## HOB2 Protein YPR117W, Saccharomyces cerevisiae [Q06116]

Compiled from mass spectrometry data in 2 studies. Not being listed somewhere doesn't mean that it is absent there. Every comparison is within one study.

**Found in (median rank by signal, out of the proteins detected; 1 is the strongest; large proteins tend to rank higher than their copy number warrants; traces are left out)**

* cultured cells — no. 2700 of 4500 (1 study)

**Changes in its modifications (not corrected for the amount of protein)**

* S2276 phosphorylation (Q06116): nitrogen starvation vs exponential growth, wild type — Saccharomyces cerevisiae wild-type cells grown in synthetic dextrose complete medium — 1.5× higher (n=6)
* S2292 phosphorylation (Q06116): nitrogen starvation vs exponential growth, wild type — Saccharomyces cerevisiae wild-type cells grown in synthetic dextrose complete medium — 1.6× higher (n=6)
* S2429 phosphorylation (Q06116): rapamycin for 1 h vs untreated, in npr1 deletion cells — Saccharomyces cerevisiae cells grown in synthetic dextrose complete medium — 2× higher (n=3)
* S2432 phosphorylation (Q06116): nitrogen starvation vs exponential growth, wild type — Saccharomyces cerevisiae wild-type cells grown in synthetic dextrose complete medium — 2.5× higher (n=6)
* T1721 and/or S1724 and/or S1727 phosphorylation (Q06116): nitrogen starvation vs exponential growth, wild type — Saccharomyces cerevisiae wild-type cells grown in synthetic dextrose complete medium — 2.9× higher (n=6)
* T1733 phosphorylation (Q06116): rim15 deletion vs wild type, both treated with rapamycin for 1 h — Saccharomyces cerevisiae cells grown in synthetic dextrose complete medium — 2.5× higher (n=3)